## Homo sapiens LPP (Lipoma-preferred partner) [Q93052] (entries 1 to 235 of 941)

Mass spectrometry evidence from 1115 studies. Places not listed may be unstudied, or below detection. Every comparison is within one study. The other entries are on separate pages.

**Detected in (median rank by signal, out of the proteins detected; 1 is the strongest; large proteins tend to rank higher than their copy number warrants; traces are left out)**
femoral artery; rank 44 of 3600 (1 study)
colon submucosa/wall; rank 63 of 3000 (1 study)
urinary bladder; rank 110 of 4600 (1 study)
spleen; rank 110 of 3200 (1 study)
infrarenal aorta; rank 100 of 2300 (1 study)
tumor; rank 210 of 6200 (1 study)
umbilical artery; rank 62 of 500 (1 study)
appendix; rank 130 of 2000 (1 study)
thoracic aorta; rank 240 of 6800 (1 study)
carotid atherosclerotic plaque; rank 160 of 3000 (2 studies, 120 to 210)
colon mucosa; rank 170 of 3300 (3 studies, 110 to 260)
left atrium; rank 240 of 5300 (1 study)
glomeruli; rank 130 of 1600 (3 studies, 99 to 530)
prostate; rank 180 of 2500 (5 studies, 120 to 1400)
carotid artery; rank 180 of 2200 (1 study)
colon; rank 260 of 4300 (8 studies, middle half 180 to 650)
right atrium; rank 330 of 5200 (2 studies, 280 to 380)
paraganglioma; rank 270 of 3500 (1 study)
glomerulus; rank 200 of 1800 (5 studies, 100 to 490)
pancreatic tumor; rank 340 of 5100 (4 studies, 280 to 470)
cancer-associated fibroblasts; rank 430 of 6700 (2 studies, 240 to 610)
testis; rank 400 of 5700 (1 study)
endometrium; rank 340 of 4000 (1 study)
seminal vesicle; rank 230 of 1800 (1 study)
liver metastasis; rank 470 of 7000 (1 study)
fibroblasts (Homo sapiens with Murine respirovirus); rank 490 of 7300 (1 study)
HFFF2 cells; rank 470 of 6700 (1 study)
lentoid bodies; rank 540 of 8700 (1 study)
pancreatic cancer cell lines; rank 340 of 3500 (1 study)
gastric tumor stroma; rank 230 of 1500 (1 study)
aortic valve; rank 370 of 3800 (1 study)
left atrial appendage; rank 280 of 2200 (1 study)
kidney; rank 340 of 3200 (7 studies, 180 to 920)
menstrual blood-derived mesenchymal stem cells; rank 220 of 1300 (1 study)
interventricular septum; rank 470 of 5400 (1 study)
low-grade serous ovarian carcinoma cell lines; rank 470 of 5500 (1 study)
dental pulp stem cells; rank 420 of 4400 (1 study)
iPSC-derived midbrain progenitor cells; rank 530 of 6700 (1 study)
mitral valve; rank 290 of 1900 (2 studies, 150 to 420)
visceral adipose tissue; rank 320 of 2300 (3 studies, 280 to 760)
HFFF-TERT fibroblasts (Homo sapiens with Human betaherpesvirus 5); rank 570 of 7000 (2 studies, 350 to 800)
pancreatic tumor stroma; rank 300 of 1900 (1 study)
K029A cells; rank 570 of 6600 (1 study)
intrahepatic cholangiocarcinoma cell lines; rank 360 of 2700 (1 study)
lung; rank 390 of 3100 (11 studies, middle half 300 to 600)
LX-2 cells; rank 610 of 7300 (2 studies, 520 to 690)
iPSC-derived myoblasts; rank 540 of 5700 (1 study)
HCA2 fibroblasts; rank 320 of 2000 (1 study)
coronary artery; rank 220 of 880 (1 study)
bronchial epithelial cells (Homo sapiens with Severe acute respiratory syndrome coronavirus 2); rank 540 of 5400 (1 study)
Hs68 cells; rank 250 of 1200 (1 study)
RCC4 cells; rank 590 of 6300 (1 study)
pancreatic stellate cells; rank 250 of 1000 (1 study)
bone marrow mesenchymal stromal cells; rank 540 of 4800 (2 studies, 400 to 690)
meibomian gland carcinoma cells; rank 480 of 3800 (1 study)
liver endothelial cells; rank 720 of 8400 (1 study)
endothelial colony forming cells; rank 720 of 8300 (1 study)
lung tumor; rank 550 of 4700 (5 studies, 200 to 900)
RPTEC/TERT1 cells; rank 470 of 3300 (2 studies, 420 to 510)
colorectal tumor; rank 510 of 4000 (5 studies, 160 to 2100)
SNU-387 cells; rank 640 of 6300 (2 studies, 250 to 1000)
temporal artery; rank 540 of 4200 (1 study)
bronchial epithelial cells (Homo sapiens with Severe acute respiratory syndrome-related coronavirus); rank 610 of 5400 (1 study)
uterosacral ligament; rank 250 of 870 (1 study)
adrenal gland; rank 670 of 6300 (3 studies, 590 to 700)
subcutaneous adipose tissue; rank 470 of 3100 (4 studies, 280 to 720)
HFFF-TERT fibroblasts; rank 710 of 6900 (2 studies, 280 to 1100)
renal proximal tubular epithelial cells; rank 740 of 7500 (1 study)
renal proximal tubular epithelial cells (Homo sapiens with BK polyomavirus); rank 740 of 7500 (1 study)
ileum; rank 510 of 3500 (1 study)
intracranial artery; rank 180 of 420 (1 study)
occipital artery; rank 560 of 4200 (1 study)
internal thoracic artery endothelial cells; rank 480 of 3000 (1 study)
placental villi (Homo sapiens with Zika virus); rank 500 of 3200 (1 study)
HCCLM3 cells; rank 670 of 5800 (1 study)
TIG-3 cells; rank 720 of 6700 (1 study)
synovial membrane; rank 740 of 7000 (1 study)
placental villi; rank 510 of 3200 (1 study)
SK-MEL-28 cells; rank 940 of 11000 (1 study)
dermis; rank 380 of 1800 (2 studies, 310 to 460)
cardiac endothelial cells; rank 830 of 8400 (1 study)
cultured adipocytes; rank 710 of 6000 (1 study)
KGN cells; rank 590 of 4100 (3 studies, 410 to 1400)
HFFF-TERT fibroblasts (Homo sapiens with Vaccinia virus); rank 780 of 6900 (2 studies, 300 to 1300)
blood outgrowth endothelial cells; rank 860 of 8300 (1 study)
BJ fibroblasts; rank 470 of 2500 (1 study)
SCaBER cells; rank 690 of 5400 (1 study)
iPSC-derived endothelial cells; rank 780 of 6700 (1 study)
kidney tubulointerstitium; rank 790 of 6800 (1 study)
fibroblastic foci; rank 430 of 2000 (2 studies, 230 to 630)
synovial fibroblasts; rank 620 of 4100 (2 studies, 460 to 780)
arterial media; rank 250 of 670 (1 study)
cartilage chondrocytes; rank 550 of 3100 (1 study)
mesenchymal stem cells; rank 690 of 4800 (4 studies, 470 to 1200)
colon goblet cells; rank 820 of 6800 (1 study)
HFF-1 cells (Homo sapiens with Monkeypox virus); rank 550 of 3000 (1 study)
aortic smooth muscle cells; rank 720 of 5300 (1 study)
BJ-5ta cells; rank 800 of 6400 (1 study)
head and neck squamous cell carcinoma tumor; rank 970 of 9200 (1 study)
ovarian tumor; rank 890 of 7300 (3 studies, 630 to 1100)
dermal fibroblasts; rank 760 of 5300 (10 studies, middle half 560 to 1100)
lung endothelial cells; rank 970 of 8500 (1 study)
786-O cells; rank 490 of 2200 (1 study)
pancreatic neuroendocrine neoplasm; rank 880 of 7000 (1 study)
left ventricle; rank 760 of 5000 (5 studies, 450 to 1200)
kidney endothelial cells; rank 990 of 8500 (1 study)
mesangial cells; rank 900 of 6800 (1 study)
anus; rank 560 of 2600 (1 study)
melanoma tumor; rank 580 of 2700 (1 study)
intestinal epithelial cell monolayers; rank 830 of 5500 (1 study)
kidney cortex; rank 630 of 3100 (3 studies, 470 to 850)
foreskin fibroblasts; rank 630 of 3000 (3 studies, 410 to 910)
luminal progenitor cells; rank 880 of 5800 (1 study)
SNU-423 cells; rank 940 of 6600 (1 study)
brain endothelial cells; rank 1100 of 8500 (1 study)
BT40 cells; rank 790 of 4600 (1 study)
fibroblasts; rank 880 of 5700 (6 studies, 470 to 2200)
MD55A3 cells; rank 1000 of 7700 (1 study)
peripheral blood leukemia cells; rank 890 of 5600 (1 study)
NCI-H1650 cells; rank 680 of 3300 (1 study)
adrenal medulla; rank 580 of 2400 (1 study)
right ventricle myocardium; rank 610 of 2600 (1 study)
coronary artery smooth muscle cells; rank 720 of 3600 (2 studies, 620 to 820)
olfactory mucosa; rank 700 of 3300 (1 study)
BeWo b30 cells; rank 770 of 4000 (1 study)
LPS141 cells; rank 1000 of 6600 (1 study)
iPSC-derived cardiac cells; rank 1000 of 6800 (1 study)
SKOV3-IP1 cells; rank 980 of 6300 (1 study)
SaOS-2 cells; rank 1000 of 7000 (1 study)
kidney tubules; rank 870 of 5000 (1 study)
liver sinusoidal endothelial cells; rank 1000 of 6800 (1 study)
esophagus; rank 720 of 3400 (5 studies, 450 to 1300)
hepatic stellate cells; rank 1000 of 6400 (1 study)
HMC3 cells; rank 1100 of 8100 (2 studies, 810 to 1400)
PANC-1 and stellate cell co-culture; rank 590 of 2200 (1 study)
breast; rank 820 of 4200 (4 studies, 250 to 1400)
LGG275 astrocytoma cells; rank 920 of 5300 (1 study)
ABC-1 cells; rank 730 of 3300 (1 study)
transplanted colon organoids; rank 870 of 4700 (1 study)
ARPE-19 cells; rank 1000 of 6600 (2 studies, 840 to 1200)
A549 cells (Homo sapiens with Influenza B virus); rank 930 of 5300 (1 study)
ovarian carcinoma; rank 850 of 4400 (1 study)
jejunal mucosa; rank 1000 of 6400 (1 study)
trophectoderm stem cells; rank 710 of 3000 (1 study)
cardiac organoids; rank 930 of 5200 (2 studies, 860 to 1000)
SiHa cells (Homo sapiens with Human papillomavirus type 16); rank 810 of 3900 (1 study)
LS180 cells; rank 1300 of 11000 (1 study)
NLF cells; rank 780 of 3600 (1 study)
neuroepithelial stem cells; rank 750 of 3200 (1 study)
GAMG cells; rank 1100 of 7000 (2 studies, 1100 to 1200)
olfactory neuroepithelial cells; rank 720 of 2900 (1 study)
platelets; rank 770 of 3300 (6 studies, 640 to 1300)
urothelial cells (Homo sapiens with BK polyomavirus); rank 1200 of 7500 (1 study)
DU145 cells; rank 1100 of 6200 (2 studies, 720 to 1400)
coronary artery endothelial cells; rank 840 of 3900 (4 studies, 650 to 1400)
intestine; rank 660 of 2400 (2 studies, 340 to 980)
stem cell-derived cardiomyocyte aggregates; rank 850 of 4000 (1 study)
pancreatic stroma; rank 610 of 2000 (1 study)
A-498 cells; rank 990 of 5300 (2 studies, 840 to 1100)
A549-ACE2 cells (Homo sapiens with Severe acute respiratory syndrome-related coronavirus); rank 1000 of 5700 (1 study)
podocytes; rank 700 of 2700 (2 studies, 580 to 820)
monocyte-derived dendritic cells; rank 630 of 2100 (1 study)
colorectal adenoma; rank 990 of 5200 (2 studies, 730 to 1200)
1BR3-hTERT cells; rank 1200 of 7400 (1 study)
skin fibroblasts; rank 880 of 4100 (9 studies, middle half 640 to 950)
outer foreskin; rank 340 of 600 (1 study)
gingival fibroblasts (Homo sapiens with Human alphaherpesvirus 1); rank 990 of 5200 (1 study)
Tig120 fibroblasts; rank 820 of 3500 (1 study)
hTERT RPE-1 cells; rank 1200 of 7100 (3 studies, 1100 to 1200)
A549 cells; rank 1100 of 6200 (27 studies, middle half 990 to 1500)
SK-N-SH cells (Homo sapiens with Severe acute respiratory syndrome coronavirus 2); rank 950 of 4600 (1 study)
ovarian clear cell carcinoma cells; rank 1100 of 6100 (1 study)
prostate cancer organoids; rank 1200 of 7100 (1 study)
1321N1 cells; rank 1500 of 11000 (1 study)
Calu-3 cells (Homo sapiens with Severe acute respiratory syndrome coronavirus 2); rank 1200 of 7400 (4 studies, 520 to 2200)
Panc 10.05 cells; rank 1000 of 5500 (1 study)
enteroids; rank 1100 of 6300 (1 study)
urothelial cells; rank 1200 of 7500 (1 study)
pancreatic tumor epithelium; rank 810 of 3200 (1 study)
HFF-1 cells; rank 980 of 4700 (4 studies, 600 to 1700)
organotypic epidermis; rank 1200 of 6700 (1 study)
heart left ventricle; rank 800 of 3100 (5 studies, 740 to 1700)
jejunal enterocytes; rank 1100 of 6200 (1 study)
A549 cells (Homo sapiens with Influenza A virus); rank 1300 of 8600 (3 studies, 1300 to 4000)
NCI-H1568 cells; rank 1200 of 7200 (1 study)
A549 cells (Homo sapiens with Severe acute respiratory syndrome coronavirus 2); rank 920 of 4100 (4 studies, 620 to 1000)
NCH82 cells; rank 740 of 2600 (1 study)
AC16 cells (Homo sapiens with Severe acute respiratory syndrome coronavirus 2); rank 960 of 4400 (1 study)
brown adipocytes; rank 800 of 3100 (1 study)
aortic endothelial cells; rank 1200 of 6100 (2 studies, 1000 to 1300)
endothelial cells; rank 960 of 4300 (1 study)
UPMM2 cells; rank 810 of 3000 (1 study)
hESC-derived organoids; rank 1300 of 7200 (1 study)
dermal lymphatic endothelial cells; rank 1000 of 4600 (1 study)
KURAMOCHI cells; rank 1100 of 5100 (1 study)
colon organoids; rank 870 of 3300 (3 studies, 660 to 1200)
bone marrow mesenchymal progenitor cells; rank 890 of 3500 (1 study)
Caki-1 cells; rank 880 of 3400 (1 study)
HUVEC; rank 1200 of 6300 (6 studies, 930 to 2000)
SW1990 cells; rank 1300 of 7000 (1 study)
Patu-T cells; rank 810 of 2800 (1 study)
cholangiocytes; rank 1300 of 7500 (1 study)
right atrial appendage; rank 970 of 3900 (1 study)
UPMM3 cells; rank 880 of 3200 (1 study)
pancreatic ductal adenocarcinoma xenograft (Homo sapiens with Mus musculus); rank 820 of 2800 (1 study)
iris; rank 820 of 2800 (1 study)
nasal mucosa; rank 980 of 4000 (1 study)
adipocytes; rank 960 of 3700 (2 studies, 550 to 1400)
kidney tubular epithelial cells; rank 1500 of 9200 (1 study)
cancer cell lines; rank 1300 of 6900 (2 studies, 980 to 1600)
Hep3B2.1-7 cells; rank 1300 of 6600 (1 study)
A549-hACE2 cells; rank 1300 of 6700 (1 study)
HFF-1 cells (Homo sapiens with Human betaherpesvirus 5); rank 1100 of 5100 (1 study)
skin; rank 900 of 3200 (10 studies, middle half 670 to 990)
U-87 MG cells; rank 1400 of 7400 (3 studies, 1100 to 2000)
muscle-tendon tissue; rank 880 of 3000 (1 study)
A549-hACE2 cells (Homo sapiens with Severe acute respiratory syndrome coronavirus 2); rank 1300 of 6700 (1 study)
H4 cells; rank 1100 of 5100 (1 study)
H1792 cells; rank 870 of 2900 (1 study)
articular chondrocytes; rank 1400 of 7200 (1 study)
sural nerve; rank 490 of 920 (1 study)
abdominal aorta; rank 400 of 600 (1 study)
NCI-H838 cells; rank 910 of 3100 (1 study)
U251 cells; rank 1200 of 5400 (3 studies, 1100 to 2900)
heart; rank 960 of 3500 (4 studies, 840 to 1000)
Caco-2 cells; rank 1100 of 4500 (5 studies, 710 to 2200)
iPSC-derived astrocytes; rank 1300 of 6900 (3 studies, 1000 to 3300)
iPSC-derived retinal pigment epithelium; rank 1400 of 7600 (1 study)
stem cell-derived islets; rank 1100 of 4700 (1 study)
trophoblast stem cells; rank 1200 of 5200 (2 studies, 840 to 1500)
fibroblasts (Homo sapiens with human cytomegalovirus); rank 1300 of 6600 (1 study)
mammary epithelial and breast cancer cell lines; rank 1100 of 4300 (1 study)
retinal pigment epithelium; rank 1400 of 7100 (1 study)
endometrial stromal cells; rank 590 of 1300 (1 study)
ovary; rank 1000 of 3600 (2 studies, 860 to 1100)